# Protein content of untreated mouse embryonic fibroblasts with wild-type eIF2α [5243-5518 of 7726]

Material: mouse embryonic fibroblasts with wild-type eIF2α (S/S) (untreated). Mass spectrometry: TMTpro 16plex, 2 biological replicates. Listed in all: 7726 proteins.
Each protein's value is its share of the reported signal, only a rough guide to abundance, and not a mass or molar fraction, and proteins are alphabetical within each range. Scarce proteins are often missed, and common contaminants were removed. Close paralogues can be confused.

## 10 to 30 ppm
* 1810009N02Rik, Uncharacterized protein
* 4930453N24Rik, Uncharacterized protein C3orf38 homolog
* Abhd17b, Alpha/beta hydrolase domain-containing protein 17B
* Acd, Adrenocortical dysplasia protein
* Adam17, Disintegrin and metalloproteinase domain-containing protein 17
* Adgre5, Adhesion G protein-coupled receptor E5
* Ago3, Protein argonaute-3
* Agrn, Agrin
* Ak6, Adenylate kinase isoenzyme 6
* Akr1c14, 3-alpha-hydroxysteroid dehydrogenase type 1
* Aktip, AKT-interacting protein
* Alg9, Alpha-1,2-mannosyltransferase ALG9
* Amdhd2, N-acetylglucosamine-6-phosphate deacetylase
* Ankrd46, Ankyrin repeat domain-containing protein 46
* Ankrd54, Ankyrin repeat domain-containing protein 54
* Ankzf1, tRNA endonuclease ANKZF1
* Ap3s1, AP-3 complex subunit sigma-1
* Ap4e1, AP-4 complex subunit epsilon-1
* Apex2, DNA-(apurinic or apyrimidinic site) endonuclease 2
* Aplf, Aprataxin and PNK-like factor
* Arhgef10, Rho guanine nucleotide exchange factor 10
* Arid5b, AT-rich interactive domain-containing protein 5B
* Arl10, ADP-ribosylation factor-like protein 10
* Ascc1, Activating signal cointegrator 1 complex subunit 1
* Atp9b, Probable phospholipid-transporting ATPase IIB
* Atxn1l, Ataxin-1-like
* Avl9, Late secretory pathway protein AVL9 homolog
* Bak1, Bcl-2 homologous antagonist/killer
* Bard1, BRCA1-associated RING domain protein 1
* Bcor, BCL-6 corepressor
* Bet1l, BET1-like protein
* Bin3, Bridging integrator 3
* Bmal1, Basic helix-loop-helix ARNT-like protein 1
* Bok, Bcl-2-related ovarian killer protein
* Braf, Serine/threonine-protein kinase B-raf
* Brcc3, Lys-63-specific deubiquitinase BRCC36
* Cavin4, Caveolae-associated protein 4
* Cbr4, 3-oxoacyl-[acyl-carrier-protein] reductase
* Cbx8, Chromobox protein homolog 8
* Ccnd1, G1/S-specific cyclin-D1
* Ccnl2, Cyclin-L2
* Cdca3, Cell division cycle-associated protein 3
* Cdk18, Cyclin-dependent kinase 18
* Cdkn2b, Cyclin-dependent kinase 4 inhibitor B
* Cdt1, DNA replication factor Cdt1
* Cenpc, Centromere protein C
* Cenpq, Centromere protein Q
* Cep76, Centrosomal protein of 76 kDa
* Cers6, Ceramide synthase 6
* Cfap418, Cilia- and flagella-associated protein 418
* Chfr, E3 ubiquitin-protein ligase CHFR
* Chmp6, Charged multivesicular body protein 6
* Cic, Protein capicua homolog
* Clcn7, H(+)/Cl(-) exchange transporter 7
* Cmc2, COX assembly mitochondrial protein 2 homolog
* Cog6, Conserved oligomeric Golgi complex subunit 6
* Cog7, Conserved oligomeric Golgi complex subunit 7
* Cop1, E3 ubiquitin-protein ligase COP1
* Cops7b, COP9 signalosome complex subunit 7b
* Cpne8/Cpne5, Copine-8
* Cry2, Cryptochrome-2
* Crybg3, Beta-gamma crystallin domain containing 3
* Ctdnep1, CTD nuclear envelope phosphatase 1
* Dcaf12, DDB1- and CUL4-associated factor 12
* Desi1, Desumoylating isopeptidase 1
* Dffa, CIDE-N domain-containing protein
* Dmac1, Distal membrane-arm assembly complex protein 1
* Dmxl1, DmX-like protein 1
* Dop1b, Protein DOP1B
* Dot1l, Histone-lysine N-methyltransferase, H3 lysine-79 specific
* Dpp7, Dipeptidyl peptidase 2
* Dtnbp1, Dysbindin
* Dyrk1a, Dual specificity tyrosine-phosphorylation-regulated kinase 1A
* Eaf1, ELL-associated factor 1
* Ebag9, Receptor-binding cancer antigen expressed on SiSo cells
* Eif1a, Eukaryotic translation initiation factor 1A
* Elmo1, Engulfment and cell motility protein 1
* Enpp4, Bis(5'-adenosyl)-triphosphatase enpp4
* Ercc4, DNA repair endonuclease XPF
* Erich1, Glutamate rich 1
* Ext1, Exostosin-1
* Fabp4, Fatty acid-binding protein, adipocyte
* Fadd, FAS-associated death domain protein
* Fbxl18, Uncharacterized protein
* Fdx1, Adrenodoxin, mitochondrial
* Fgd3, FYVE, RhoGEF and PH domain-containing protein 3
* Foxred1, FAD-dependent oxidoreductase domain-containing protein 1
* Fra10ac1, Protein FRA10AC1 homolog
* Fv1, Friend virus susceptibility protein 1
* Fxyd5, FXYD domain-containing ion transport regulator 5
* Gen1, Flap endonuclease GEN homolog 1
* Gga2, ADP-ribosylation factor-binding protein GGA2
* Ggnbp2, Gametogenetin-binding protein 2
* Ggta1, N-acetyllactosaminide alpha-1,3-galactosyltransferase
* Gm29394, Uncharacterized protein C8orf76 homolog
* Gpat3, Glycerol-3-phosphate acyltransferase 3
* Gpc6, Glypican-6
* Gphn, Gephyrin
* Grpel2, GrpE protein homolog 2, mitochondrial
* H2-Q4, Histocompatibility 2, Q region locus 4
* Habp4, Intracellular hyaluronan-binding protein 4
* Haspin, Serine/threonine-protein kinase haspin
* Hdgfl3, Hepatoma-derived growth factor-related protein 3
* Hint3, Adenosine 5'-monophosphoramidase HINT3
* Hsdl1, Inactive hydroxysteroid dehydrogenase-like protein 1
* Hycc1, Hyccin
* Ift172, Intraflagellar transport protein 172 homolog
* Ilrun, Protein ILRUN
* Irak4, Interleukin-1 receptor-associated kinase 4
* Jam3, Junctional adhesion molecule C
* Jmy, Junction-mediating and -regulatory protein
* Kat5, Histone acetyltransferase
* Kctd3, BTB/POZ domain-containing protein KCTD3
* Kdelr3, ER lumen protein-retaining receptor 3
* Kif21b, Kinesin-like protein KIF21B
* Kifap3, Kinesin-associated protein 3
* Ksr1, Kinase suppressor of Ras 1
* Lars2, Probable leucine--tRNA ligase, mitochondrial
* Lats1, Serine/threonine-protein kinase LATS1
* Ldlrap1, Low density lipoprotein receptor adapter protein 1
* Lpcat3, Lysophospholipid acyltransferase 5
* Lrrc14, Leucine-rich repeat-containing protein 14
* Lrrk1, Leucine-rich repeat serine/threonine-protein kinase 1
* Lysmd2, LysM and putative peptidoglycan-binding domain-containing protein 2
* Lztr1, Leucine-zipper-like transcriptional regulator 1
* Magi1, Membrane-associated guanylate kinase, WW and PDZ domain-containing protein 1
* Map2k6, Dual specificity mitogen-activated protein kinase kinase 6
* Marcks, Myristoylated alanine-rich C-kinase substrate
* Marf1, Meiosis regulator and mRNA stability factor 1
* Mars2, Methionine--tRNA ligase, mitochondrial
* Meak7, MTOR-associated protein MEAK7
* Mettl6, tRNA N(3)-cytidine methyltransferase METTL6
* Mical2, [F-actin]-monooxygenase MICAL2
* Mical3, [F-actin]-monooxygenase MICAL3
* Mindy1, Ubiquitin carboxyl-terminal hydrolase MINDY-1
* Mipep, Mitochondrial intermediate peptidase
* Mllt10, Protein AF-10
* Mllt11, Protein AF1q
* Mrgbp, MRG/MORF4L-binding protein
* Mroh1, Maestro heat-like repeat-containing protein family member 1
* Mrpl53, Large ribosomal subunit protein mL53
* Mrps18a, Large ribosomal subunit protein mL66
* Mtfr1, Mitochondrial fission regulator 1
* Mtres1, Mitochondrial transcription rescue factor 1
* Mzt2, Mitotic-spindle organizing protein 2
* Ncoa3, Nuclear receptor coactivator 3
* Ncoa6, Nuclear receptor coactivator 6
* Ndst1, Bifunctional heparan sulfate N-deacetylase/N-sulfotransferase 1
* Nfkbib, NF-kappa-B inhibitor beta
* Nid1, Nidogen-1
* Nkap/Nkapl, NF-kappa-B-activating protein
* Nrg1, Pro-neuregulin-1, membrane-bound isoform
* Nrn1, Neuritin
* Nsd1, Histone-lysine N-methyltransferase, H3 lysine-36 specific
* Ofd1, Centriole and centriolar satellite protein OFD1
* Oscp1, Protein OSCP1
* Otud5, OTU domain-containing protein 5
* Ovca2, Esterase OVCA2
* Pacc1, Proton-activated chloride channel
* Pde4dip, Myomegalin
* Pdp2, [Pyruvate dehydrogenase [acetyl-transferring]]-phosphatase 2, mitochondrial
* Pex39, Peroxisomal biogenesis factor 39
* Pex6, Peroxisomal ATPase PEX6
* Phc1, Polyhomeotic-like protein 1
* Phf19, PHD finger protein 19
* Phf2, Lysine-specific demethylase PHF2
* Phka1, Phosphorylase b kinase regulatory subunit alpha, skeletal muscle isoform
* Pja2, E3 ubiquitin-protein ligase Praja-2
* Plscr1, Phospholipid scramblase 1
* Pms2, Mismatch repair endonuclease PMS2
* Pole2, DNA polymerase epsilon subunit 2
* Polk, DNA polymerase kappa
* Polr3e, DNA-directed RNA polymerase III subunit RPC5
* Polr3f, DNA-directed RNA polymerase III subunit RPC6
* Ppp1r11, E3 ubiquitin-protein ligase PPP1R11
* Ppp1r13l, RelA-associated inhibitor
* Prkd3, Serine/threonine-protein kinase D3
* Prpf40b, Pre-mRNA-processing factor 40 homolog B
* Prxl2a, Peroxiredoxin-like 2A
* Ptcd2, Pentatricopeptide repeat-containing protein 2, mitochondrial
* Pus3, tRNA pseudouridine(38/39) synthase
* Pygo2, Pygopus 2
* R3hcc1l, Coiled-coil domain-containing protein R3HCC1L
* Rab39b, Ras-related protein Rab-39B
* Rab3d, Ras-related protein Rab-3D
* Rab5if, GEL complex subunit OPTI
* Rabgap1l, Rab GTPase-activating protein 1-like
* Rbm15b, Putative RNA-binding protein 15B
* Rbmx, RNA-binding motif protein, X chromosome
* Rbpms2, RNA-binding protein with multiple splicing 2
* Rc3h2, Roquin-2
* Rce1, CAAX prenyl protease 2
* Rfx5, DNA-binding protein Rfx5
* Rhod, Rho-related GTP-binding protein RhoD
* Rhot2, Mitochondrial Rho GTPase 2
* Ring1, E3 ubiquitin-protein ligase RING1
* Rmi1, RecQ-mediated genome instability protein 1
* rp9, Retinitis pigmentosa 9 protein homolog
* Rpl39, Large ribosomal subunit protein eL39
* Rpusd4, Pseudouridylate synthase RPUSD4, mitochondrial
* Rufy2, RUN and FYVE domain-containing protein 2
* Sc5d, Lathosterol oxidase
* Scap, Sterol regulatory element-binding protein cleavage-activating protein
* Scaper, S phase cyclin A-associated protein in the ER
* Scly, Selenocysteine lyase
* Sdk2, Protein sidekick-2
* Sec61a2, Protein transport protein Sec61 subunit alpha isoform 2
* Setx, Probable helicase senataxin
* Sgcd, Delta-sarcoglycan
* Sh2b1, SH2B adapter protein 1
* Sh3bgrl2, SH3 domain-binding glutamic acid-rich-like protein 2
* Slc35a4
* Slc38a2, Sodium-coupled neutral amino acid symporter 2
* Smpd1, Sphingomyelin phosphodiesterase
* Smyd5, Protein-lysine N-trimethyltransferase SMYD5
* Sorbs2, Arg/Abl-binding protein 2
* Sp3, Transcription factor Sp3
* Spg11, Spatacsin
* Sppl2a, Signal peptide peptidase-like 2A
* Spty2d1, Protein SPT2 homolog
* Stard4, StAR-related lipid transfer protein 4
* Steap2, Metalloreductase STEAP2
* Stk11, Serine/threonine-protein kinase STK11
* Stk38l, Serine/threonine-protein kinase 38-like
* Stk39, STE20/SPS1-related proline-alanine-rich protein kinase
* Stx16, Syntaxin-16
* Suds3, Sin3 histone deacetylase corepressor complex component SDS3
* Suv39h2, Histone-lysine N-methyltransferase SUV39H2
* Taf2, Transcription initiation factor TFIID subunit 2
* Tatdn2, TatD DNase domain containing 2
* Tbc1d7, TBC1 domain family member 7
* Tbp/Tbpl2, TATA-box-binding protein
* Tead1, Transcriptional enhancer factor TEF-1
* Thap11, THAP domain-containing protein 11
* Thtpa, Thiamine-triphosphatase
* Tiam2, Rho guanine nucleotide exchange factor TIAM2
* Timp1, Metalloproteinase inhibitor 1
* Tinf2, TERF1-interacting nuclear factor 2
* Tmem115, Transmembrane protein 115
* Tmem132a, Transmembrane protein 132A
* Tmem147, BOS complex subunit TMEM147
* Tmem181a, Transmembrane protein 181A
* Tmem63a, Mechanosensitive cation channel TMEM63A
* Tmem63b, Mechanosensitive cation channel TMEM63B
* Tmem70, Transmembrane protein 70, mitochondrial
* Trmt13, tRNA:m(4)X modification enzyme TRM13 homolog
* Tspan6, Tetraspanin-6
* Tssc4, U5 small nuclear ribonucleoprotein TSSC4
* Tst, Thiosulfate sulfurtransferase
* Ttc7a, Tetratricopeptide repeat protein 7A
* Tubgcp5, Gamma-tubulin complex component 5
* Ubac1, Ubiquitin-associated domain-containing protein 1
* Ubn2, Ubinuclein-2
* Ubtd1, Ubiquitin domain-containing protein 1
* Unc5b, Netrin receptor UNC5B
* Usp45, Ubiquitin carboxyl-terminal hydrolase 45
* Usp54, Ubiquitin carboxyl-terminal hydrolase 54
* Vcan, Versican core protein
* Vezf1, Vascular endothelial zinc finger 1
* Vkorc1l1, Vitamin K epoxide reductase complex subunit 1-like protein 1
* Vti1a, Vesicle transport through interaction with t-SNAREs homolog 1A
* Wdfy2, WD repeat and FYVE domain-containing protein 2
* Wdr13, WD repeat-containing protein 13
* Wdtc1, WD and tetratricopeptide repeats protein 1
* Wnt5a, Protein Wnt-5a
* Xaf1, XIAP-associated factor 1
* Xxylt1, Xyloside xylosyltransferase 1
* Zbtb14, Zinc finger and BTB domain-containing protein 14
* Zbtb7a, Zinc finger and BTB domain-containing protein 7A
* Zfc3h1, Zinc finger, C3H1-type containing
* Zfp384, Zinc finger protein 384
* Zfp644, Zinc finger protein 644
* Zmynd11, Zinc finger MYND domain-containing protein 11
* Znf521, Zinc finger protein 521
* Znf592, Zinc finger protein 592
* Znf687, Zinc finger protein 687